TPR3 – Topless-related protein 3, Arabidopsis thaliana

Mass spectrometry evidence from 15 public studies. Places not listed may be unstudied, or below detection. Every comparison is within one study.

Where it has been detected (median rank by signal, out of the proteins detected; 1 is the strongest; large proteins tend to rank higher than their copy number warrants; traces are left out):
• mature pollen  #600 of 3700 (1 study)
• root  #1800 of 6200 (4 studies, 1200 to 4900)
• seedling  #2900 of 5400 (3 studies, 2100 to 3600)
• seed  #3800 of 7800 (1 study)

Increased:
• phosphate vs phosphate-starved [Arabidopsis thaliana suspension cell cultures]: 1.6-fold (n=4)
• nitrogen starvation vs control with nitrogen, in atg5 knockout [Arabidopsis thaliana plants]: 6.4-fold (n=4)
• nitrogen starvation vs control with nitrogen, in atg7 knockout [Arabidopsis thaliana plants]: 2.6-fold (n=4)

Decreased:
• nitrogen starvation vs control with nitrogen [Arabidopsis thaliana Col-0 plants]: 1.7-fold (n=4)
• nitrogen starvation vs control with nitrogen, in atg8 nine-gene mutant [Arabidopsis thaliana plants]: 2.1-fold (n=4)

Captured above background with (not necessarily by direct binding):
• nuclear TurboID-YFP-NLS vs wild type, both with 50 µM biotin for 3 h [streptavidin pull-downs from 5-day-old Arabidopsis thaliana seedlings]: quantified only in nuclear TbID 3 h (n=3)
• BIN2-YFP-TurboID vs YFP-YFP-TurboID proximity labeling [transgenic Arabidopsis thaliana seedlings expressing TurboID fusions, grown 16 days on 14N or 15N medium]: 2.3-fold (n=2)
• GBPL3-TurboID-3HA pull-down vs wild-type control pull-down [streptavidin pull-downs from biotin-treated 7-day-old Arabidopsis thaliana seedlings]: quantified only in GBPL3 bait (n=2)
• RGA-TurboID pull-down vs GFP-TurboID control [streptavidin pull-downs from Arabidopsis thaliana seedlings expressing RGA-TurboID vs streptavidin pull-downs from Arabidopsis thaliana seedlings expressing GFP-TurboID]: 11-fold (n=3)
• TurboID-ROP6 pull-down vs TurboID-YFP alone, both IAA-treated [streptavidin pull-downs from 7-day-old Arabidopsis thaliana seedlings expressing TurboID-Venus-ROP6 vs streptavidin pull-downs from 7-day-old Arabidopsis thaliana seedlings expressing TurboID-YFP]: 2.4-fold (n=3)